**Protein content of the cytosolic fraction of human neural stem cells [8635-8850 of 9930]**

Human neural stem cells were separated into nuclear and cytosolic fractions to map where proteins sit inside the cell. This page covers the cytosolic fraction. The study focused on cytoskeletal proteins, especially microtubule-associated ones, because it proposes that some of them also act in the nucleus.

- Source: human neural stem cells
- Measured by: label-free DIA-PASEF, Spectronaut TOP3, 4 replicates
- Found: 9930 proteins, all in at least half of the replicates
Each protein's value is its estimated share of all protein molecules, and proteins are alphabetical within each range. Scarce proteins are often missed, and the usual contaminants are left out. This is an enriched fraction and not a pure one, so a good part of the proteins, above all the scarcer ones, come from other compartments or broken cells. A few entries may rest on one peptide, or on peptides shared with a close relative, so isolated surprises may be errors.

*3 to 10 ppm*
- ABCA1, Phospholipid-transporting ATPase ABCA1 [O95477]; known location: cell membrane and endosome
- ABCC5, ATP-binding cassette sub-family C member 5 [O15440]; known location: basolateral cell membrane and Golgi
- ABHD14A, Protein ABHD14A [Q9BUJ0]; known location: cytoplasm and membrane
- ADPRM, Manganese-dependent ADP-ribose/CDP-alcohol diphosphatase [Q3LIE5]
- AK5, Adenylate kinase isoenzyme 5 [Q9Y6K8]; known location: cytoplasm
- AK7, Adenylate kinase 7 [Q96M32]; known location: cytoplasm and cytosol
- ALDH1A3, Retinaldehyde dehydrogenase 3 [P47895]; known location: cytoplasm
- ANTKMT, Adenine nucleotide translocase lysine N-methyltransferase [Q9BQD7]; known location: mitochondrion
- ARHGAP44, Rho GTPase-activating protein 44 [Q17R89]; known location: cell projection and dendritic spine
- ARMCX5, Armadillo repeat-containing X-linked protein 5 [Q6P1M9]
- ATG2A, Autophagy-related protein 2 homolog A [Q2TAZ0]; known location: preautophagosomal structure membrane and lipid droplet
- ATMIN, ATM interactor [O43313]; known location: nucleus
- ATP7B, Copper-transporting ATPase 2 [P35670]; known location: Golgi and late endosome
- ATP8B2, Phospholipid-transporting ATPase ID [P98198]; known location: cell membrane and endoplasmic reticulum
- ATXN7, Ataxin-7 [O15265]; known location: nucleus and nucleolus
- ATXN7L2, Ataxin-7-like protein 2 [Q5T6C5]
- B3GNTL1, Queuosine-tRNA galactosyltransferase [Q67FW5]; known location: cytoplasm
- B4GALT2, Beta-1,4-galactosyltransferase 2 [O60909]; known location: Golgi
- B4GALT3, Beta-1,4-galactosyltransferase 3 [O60512]; known location: Golgi
- BACH2, Transcription regulator protein BACH2 [Q9BYV9]; known location: cytoplasm and nucleus
- BAZ1A, Bromodomain adjacent to zinc finger domain protein 1A [Q9NRL2]; known location: nucleus
- BCDIN3D, RNA 5'-monophosphate methyltransferase [Q7Z5W3]; known location: cytoplasm
- BEND3, BEN domain-containing protein 3 [Q5T5X7]; known location: nucleus and nucleolus
- C1orf43, Protein C1orf43 [Q9BWL3]; known location: membrane and Golgi
- C2CD2L, Phospholipid transfer protein C2CD2L [O14523]; known location: endoplasmic reticulum and cell membrane
- CASKIN1, Caskin-1 [Q8WXD9]; known location: cytoplasm
- CBX4, E3 SUMO-protein ligase CBX4 [O00257]; known location: nucleus
- CCDC85B, Coiled-coil domain-containing protein 85B [Q15834]; known location: nucleus and cytoplasm
- CDC42EP2, Cdc42 effector protein 2 [O14613]; known location: endomembrane system and cytoplasm
- CDCA5, Sororin [Q96FF9]; known location: nucleus and chromosome
- CDH3, Cadherin-3 [P22223]; known location: cell membrane
- CDT1, DNA replication factor Cdt1 [Q9H211]; known location: nucleus and chromosome
- CENPB, Major centromere autoantigen B [P07199]; known location: nucleus and chromosome
- CEP162, Centrosomal protein of 162 kDa [Q5TB80]; known location: cytoplasm and cytoskeleton
- CFAP418, Cilia- and flagella-associated protein 418 [Q96NL8]; known location: cytoplasm and photoreceptor inner segment
- CGNL1, Cingulin-like protein 1 [Q0VF96]; known location: cell junction and tight junction
- CMC2, COX assembly mitochondrial protein 2 homolog [Q9NRP2]; known location: mitochondrion
- COL14A1, Collagen alpha-1(XIV) chain [Q05707]; known location: secreted and extracellular space
- COL6A2, Collagen alpha-2(VI) chain [P12110]; known location: secreted and extracellular space
- CPAMD8, C3 and PZP-like alpha-2-macroglobulin domain-containing protein 8 [Q8IZJ3]; known location: secreted and cell membrane
- CPLANE1, Ciliogenesis and planar polarity effector 1 [Q9H799]; known location: membrane and cell projection
- CXCR4, C-X-C chemokine receptor type 4 [P61073]; known location: cell membrane and cell junction
- CYB5D2, Neuferricin [Q8WUJ1]; known location: secreted
- DACH2, Dachshund homolog 2 [Q96NX9]; known location: nucleus
- DAGLA, Diacylglycerol lipase-alpha [Q9Y4D2]; known location: cell membrane and postsynaptic density membrane
- DALRD3, DALR anticodon-binding domain-containing protein 3 [Q5D0E6]
- DCAF17, DDB1- and CUL4-associated factor 17 [Q5H9S7]; known location: membrane and nucleus
- DENND4A, C-myc promoter-binding protein [Q7Z401]; known location: nucleus
- DHRS2, Dehydrogenase/reductase SDR family member 2, mitochondrial [Q13268]; known location: mitochondrion and nucleus
- DNASE1L1, Deoxyribonuclease-1-like 1 [P49184]; known location: endoplasmic reticulum
- ENOX2, Ecto-NOX disulfide-thiol exchanger 2 [Q16206]; known location: cell membrane and secreted
- EXO1, Exonuclease 1 [Q9UQ84]; known location: nucleus
- FAM185A, Protein FAM185A [Q8N0U4]
- FAM3A, Protein FAM3A [P98173]; known location: secreted
- FBXL2, F-box/LRR-repeat protein 2 [Q9UKC9]; known location: membrane
- FBXO9, F-box only protein 9 [Q9UK97]; known location: cytoplasm
- FOXO1, Forkhead box protein O1 [Q12778]; known location: cytoplasm and nucleus
- FSD1L, FSD1-like protein [Q9BXM9]
- FURIN, Furin [P09958]; known location: Golgi and cell membrane
- FUT10, GDP-fucose protein O-fucosyltransferase 3 [Q6P4F1]; known location: endoplasmic reticulum and Golgi
- FZD6, Frizzled-6 [O60353]; known location: membrane and cell membrane
- GCNT2, N-acetyllactosaminide beta-1,6-N-acetylglucosaminyl-transferase [Q8N0V5]; known location: Golgi
- GDPGP1, GDP-D-glucose phosphorylase 1 [Q6ZNW5]; known location: cytoplasm
- GHDC, GH3 domain-containing protein [Q8N2G8]; known location: endoplasmic reticulum and nucleus
- GNPTG, N-acetylglucosamine-1-phosphotransferase subunit gamma [Q9UJJ9]; known location: secreted and Golgi
- GRK5, G protein-coupled receptor kinase 5 [P34947]; known location: cytoplasm and nucleus
- H3C15, Histone H3.2 [Q71DI3]; known location: nucleus and chromosome
- HOMEZ, Homeobox and leucine zipper protein Homez [Q8IX15]; known location: nucleus
- IBTK, Inhibitor of Bruton tyrosine kinase [Q9P2D0]; known location: cytoplasm and membrane
- IFI16, Gamma-interferon-inducible protein 16 [Q16666]; known location: nucleus and cytoplasm
- IL17RA, Interleukin-17 receptor A [Q96F46]; known location: cell membrane and secreted
- ITGB1BP1, Integrin beta-1-binding protein 1 [O14713]; known location: nucleus and cytoplasm
- KAT7, Histone acetyltransferase KAT7 [O95251]; known location: nucleus and chromosome
- KATNBL1, KATNB1-like protein 1 [Q9H079]; known location: nucleus and cytoplasm
- KCNK10, Potassium channel subfamily K member 10 [P57789]; known location: cell membrane
- KDM6A, Lysine-specific demethylase 6A [O15550]; known location: nucleus
- KLHL18, Kelch-like protein 18 [O94889]
- KLHL21, Kelch-like protein 21 [Q9UJP4]; known location: cytoplasm and cytoskeleton
- KMT2C, Histone-lysine N-methyltransferase 2C [Q8NEZ4]; known location: nucleus
- KRCC1, Lysine-rich coiled-coil protein 1 [Q9NPI7]
- L3HYPDH, Trans-3-hydroxy-L-proline dehydratase [Q96EM0]
- L3MBTL3, Lethal(3)malignant brain tumor-like protein 3 [Q96JM7]; known location: nucleus
- LATS1, Serine/threonine-protein kinase LATS1 [O95835]; known location: cytoplasm and cytoskeleton
- LDLRAD3, Low-density lipoprotein receptor class A domain-containing protein 3 [Q86YD5]; known location: cell membrane
- LPAR2, Lysophosphatidic acid receptor 2 [Q9HBW0]; known location: cell surface and cell membrane
- LRIT1, Leucine-rich repeat, immunoglobulin-like domain and transmembrane domain-containing protein 1 [Q9P2V4]; known location: endoplasmic reticulum and cell projection
- LRP12, Low-density lipoprotein receptor-related protein 12 [Q9Y561]; known location: membrane and coated pit
- MAFF, Transcription factor MafF [Q9ULX9]; known location: nucleus
- MAFG, Transcription factor MafG [O15525]; known location: nucleus
- MAGEL2, MAGE-like protein 2 [Q9UJ55]; known location: early endosome and cytoplasm
- MANSC1, MANSC domain-containing protein 1 [Q9H8J5]; known location: membrane
- MAP7D2, MAP7 domain-containing protein 2 [Q96T17]; known location: cytoplasm and cytoskeleton
- MAST3, Microtubule-associated serine/threonine-protein kinase 3 [O60307]; known location: cytoplasm
- MCPH1, Microcephalin [Q8NEM0]; known location: cytoplasm and cytoskeleton
- MED12L, Mediator of RNA polymerase II transcription subunit 12-like protein [Q86YW9]; known location: nucleus
- MFSD14A, Hippocampus abundant transcript 1 protein [Q96MC6]; known location: membrane
- MID1IP1, Mid1-interacting protein 1 [Q9NPA3]; known location: nucleus and cytoplasm
- MKNK1, MAP kinase-interacting serine/threonine-protein kinase 1 [Q9BUB5]; known location: cytoplasm and nucleus
- MLLT3, Protein AF-9 [P42568]; known location: nucleus and chromosome
- MSL3B, MSL complex subunit 3B [P0C860]; known location: nucleus
- MUS81, Structure-specific endonuclease subunit MUS81 [Q96NY9]; known location: nucleus and nucleolus
- MYBL2, Myb-related protein B [P10244]; known location: nucleus
- N4BP2L2, NEDD4-binding protein 2-like 2 [Q92802]
- NAT1, Arylamine N-acetyltransferase 1 [P18440]; known location: cytoplasm
- NBR1, Next to BRCA1 gene 1 protein [Q14596]; known location: cytoplasm and cytoplasmic vesicle
- NEU3, Sialidase-3 [Q9UQ49]; known location: cell membrane and membrane
- NHSL2, NHS-like protein 2 [Q5HYW2]
- NICN1, Nicolin-1 [Q9BSH3]; known location: nucleus
- NPHP3, Nephrocystin-3 [Q7Z494]; known location: cell projection and cilium
- NPHP4, Nephrocystin-4 [O75161]; known location: cytoplasm and cytoskeleton
- NPRL2, GATOR1 complex protein NPRL2 [Q8WTW4]; known location: lysosome
- NPTXR, Neuronal pentraxin receptor [O95502]; known location: membrane
- NRP2, Neuropilin-2 [O60462]; known location: membrane and secreted
- OXSM, 3-oxoacyl-[acyl-carrier-protein] synthase, mitochondrial [Q9NWU1]; known location: mitochondrion
- PAX3, Paired box protein Pax-3 [P23760]; known location: nucleus
- PCDHA12, Protocadherin alpha-12 [Q9UN75]; known location: cell membrane
- PEX11G, Peroxisomal membrane protein 11C [Q96HA9]; known location: peroxisome
- PHF13, PHD finger protein 13 [Q86YI8]; known location: nucleus and nucleoplasm
- PIPOX, Peroxisomal sarcosine oxidase [Q9P0Z9]; known location: peroxisome
- PLAGL2, Zinc finger protein PLAGL2 [Q9UPG8]; known location: nucleus
- PLEKHA4, Pleckstrin homology domain-containing family A member 4 [Q9H4M7]; known location: cytoplasm and membrane
- PLEKHB2, Pleckstrin homology domain-containing family B member 2 [Q96CS7]; known location: recycling endosome membrane
- PLEKHG5, Pleckstrin homology domain-containing family G member 5 [O94827]; known location: cytoplasm and perinuclear region
- PLXNC1, Plexin-C1 [O60486]; known location: membrane
- PNMA8C, Paraneoplastic antigen-like protein 8C [A0A1B0GUJ8]
- PNPLA4, Patatin-like phospholipase domain-containing protein 4 [P41247]; known location: mitochondrion
- PODN, Podocan [Q7Z5L7]; known location: secreted and extracellular space
- PPFIBP2, Liprin-beta-2 [Q8ND30]
- PPP1R14C, Protein phosphatase 1 regulatory subunit 14C [Q8TAE6]; known location: cytoplasm and membrane
- PPP1R1A, Protein phosphatase 1 regulatory subunit 1A [Q13522]
- PRDM10, PR domain zinc finger protein 10 [Q9NQV6]; known location: nucleus
- PRKAG2, 5'-AMP-activated protein kinase subunit gamma-2 [Q9UGJ0]
- PTN, Pleiotrophin [P21246]; known location: secreted
- PTPRD, Receptor-type tyrosine-protein phosphatase delta [P23468]; known location: membrane
- RAPGEF2, Rap guanine nucleotide exchange factor 2 [Q9Y4G8]; known location: cytoplasm and perinuclear region
- RBM41, RNA-binding protein 41 [Q96IZ5]
- RCN3, Reticulocalbin-3 [Q96D15]; known location: endoplasmic reticulum
- RECK, Reversion-inducing cysteine-rich protein with Kazal motifs [O95980]; known location: cell membrane
- RENBP, N-acylglucosamine 2-epimerase [P51606]
- RLF, Zinc finger protein Rlf [Q13129]; known location: nucleus
- RMDN2, Regulator of microtubule dynamics protein 2 [Q96LZ7]; known location: membrane and cytoplasm
- RSAD1, Radical S-adenosyl methionine domain-containing protein 1, mitochondrial [Q9HA92]; known location: mitochondrion
- S100A10, Protein S100-A10 [P60903]
- SAMD8, Sphingomyelin synthase-related protein 1 [Q96LT4]; known location: endoplasmic reticulum
- SCN11A, Sodium channel protein type 11 subunit alpha [Q9UI33]; known location: cell membrane
- SEC14L1, SEC14-like protein 1 [Q92503]; known location: cytoplasm and Golgi
- SEMA6A, Semaphorin-6A [Q9H2E6]; known location: cell membrane
- SERPINF1, Pigment epithelium-derived factor [P36955]; known location: secreted and melanosome
- SESN1, Sestrin-1 [Q9Y6P5]; known location: nucleus and cytoplasm
- SH3BGR, SH3 domain-binding glutamic acid-rich protein [P55822]
- SIPA1L3, Signal-induced proliferation-associated 1-like protein 3 [O60292]; known location: apical cell membrane
- SKIDA1, SKI/DACH domain-containing protein 1 [Q1XH10]
- SLC16A10, Monocarboxylate transporter 10 [Q8TF71]; known location: cell membrane and basolateral cell membrane
- SLC25A16, Solute carrier family 25 member 16 [P16260]; known location: mitochondrion
- SLC25A36, Solute carrier family 25 member 36 [Q96CQ1]; known location: mitochondrion
- SLC27A3, Long-chain fatty acid transport protein 3 [Q5K4L6]; known location: mitochondrion
- SLC2A10, Solute carrier family 2, facilitated glucose transporter member 10 [O95528]; known location: endomembrane system and cytoplasm
- SLC35A5, UDP-sugar transporter protein SLC35A5 [Q9BS91]; known location: Golgi
- SLC36A1, Proton-coupled amino acid transporter 1 [Q7Z2H8]; known location: cell membrane and apical cell membrane
- SLC39A8, Metal cation symporter ZIP8 [Q9C0K1]; known location: cell membrane and lysosome
- SMURF1, E3 ubiquitin-protein ligase SMURF1 [Q9HCE7]; known location: cytoplasm and cell membrane
- SMURF2, E3 ubiquitin-protein ligase SMURF2 [Q9HAU4]; known location: nucleus and cytoplasm
- SNAP25, Synaptosomal-associated protein 25 [P60880]; known location: cytoplasm and perinuclear region
- SNAP91, Clathrin coat assembly protein AP180 [O60641]; known location: cell membrane and membrane
- SNAPC4, snRNA-activating protein complex subunit 4 [Q5SXM2]; known location: nucleus
- SNX16, Sorting nexin-16 [P57768]; known location: early endosome membrane and late endosome membrane
- SNX21, Sorting nexin-21 [Q969T3]; known location: cytoplasmic vesicle membrane and early endosome membrane
- SNX29, Sorting nexin-29 [Q8TEQ0]
- SORCS1, VPS10 domain-containing receptor SorCS1 [Q8WY21]; known location: membrane
- SOX12, Transcription factor SOX-12 [O15370]; known location: nucleus
- SP8, Transcription factor Sp8 [Q8IXZ3]; known location: nucleus
- SRGAP1, SLIT-ROBO Rho GTPase-activating protein 1 [Q7Z6B7]
- SRPX, Sushi repeat-containing protein SRPX [P78539]; known location: cell surface
- SS18, Protein SSXT [Q15532]; known location: nucleus
- STK17B, Serine/threonine-protein kinase 17B [O94768]; known location: nucleus and cell membrane
- STK36, Serine/threonine-protein kinase 36 [Q9NRP7]; known location: cytoplasm and nucleus
- STOX2, Storkhead-box protein 2 [Q9P2F5]
- TAFAZZIN, Tafazzin [Q16635]; known location: mitochondrion and cytoplasm
- TCEAL7, Transcription elongation factor A protein-like 7 [Q9BRU2]; known location: nucleus
- TDRP, Testis development-related protein [Q86YL5]; known location: nucleus and cytoplasm
- TEPSIN, AP-4 complex accessory subunit Tepsin [Q96N21]; known location: Golgi and cytoplasmic vesicle
- TFAP4, Transcription factor AP-4 [Q01664]; known location: nucleus
- TIGD1, Tigger transposable element-derived protein 1 [Q96MW7]; known location: nucleus
- TIMP2, Metalloproteinase inhibitor 2 [P16035]; known location: secreted
- TM2D3, TM2 domain-containing protein 3 [Q9BRN9]; known location: membrane
- TMEM127, Transmembrane protein 127 [O75204]; known location: cell membrane and cytoplasm
- TNFRSF12A, Tumor necrosis factor receptor superfamily member 12A [Q9NP84]; known location: membrane
- TOB2, Protein Tob2 [Q14106]; known location: cytoplasm
- TRAF4, TNF receptor-associated factor 4 [Q9BUZ4]; known location: cytoplasm and nucleus
- TRAK1, Trafficking kinesin-binding protein 1 [Q9UPV9]; known location: cytoplasm and nucleus
- TTC41P, Putative tetratricopeptide repeat protein 41 [Q6P2S7]; known location: cytoplasm
- UBE2D4, Ubiquitin-conjugating enzyme E2 D4 [Q9Y2X8]
- UBL3, Ubiquitin-like protein 3 [O95164]; known location: cell membrane
- USP35, Ubiquitin carboxyl-terminal hydrolase 35 [Q9P2H5]; known location: cytoplasm and mitochondrion
- UTP14C, U3 small nucleolar RNA-associated protein 14 homolog C [Q5TAP6]; known location: nucleus and nucleolus
- VCAM1, Vascular cell adhesion protein 1 [P19320]; known location: cell membrane and secreted
- WWC3, Protein WWC3 [Q9ULE0]; known location: cytoplasm and cytosol
- ZBTB44, Zinc finger and BTB domain-containing protein 44 [Q8NCP5]; known location: nucleus
- ZCCHC14, Zinc finger CCHC domain-containing protein 14 [Q8WYQ9]
- ZFAT, Zinc finger protein ZFAT [Q9P243]; known location: nucleus and cytoplasm
- ZFHX3, Zinc finger homeobox protein 3 [Q15911]; known location: nucleus and cytoplasm
- ZFP1, Zinc finger protein 1 homolog [Q6P2D0]; known location: nucleus
- ZFYVE1, Zinc finger FYVE domain-containing protein 1 [Q9HBF4]; known location: Golgi and endoplasmic reticulum
- ZIK1, Zinc finger protein interacting with ribonucleoprotein K [Q3SY52]; known location: nucleus
- ZMYND8, MYND-type zinc finger-containing chromatin reader ZMYND8 [Q9ULU4]; known location: nucleus and chromosome
- ZNF212, Zinc finger protein 212 [Q9UDV6]; known location: nucleus
- ZNF253, Zinc finger protein 253 [O75346]; known location: nucleus
- ZNF408, Zinc finger protein 408 [Q9H9D4]; known location: nucleus
- ZNF446, Zinc finger protein 446 [Q9NWS9]; known location: nucleus
- ZNF496, Zinc finger protein 496 [Q96IT1]; known location: nucleus
- ZNF581, Zinc finger protein 581 [Q9P0T4]; known location: nucleus
- ZRSR2, U2 small nuclear ribonucleoprotein auxiliary factor 35 kDa subunit-related protein 2 [Q15696]; known location: nucleus
- ZSCAN21, Zinc finger and SCAN domain-containing protein 21 [Q9Y5A6]; known location: nucleus
- ZSCAN29, Zinc finger and SCAN domain-containing protein 29 [Q8IWY8]; known location: nucleus
- ZSWIM3, Zinc finger SWIM domain-containing protein 3 [Q96MP5]
- ZUP1, Zinc finger-containing ubiquitin peptidase 1 [Q96AP4]; known location: cytoplasm and nucleus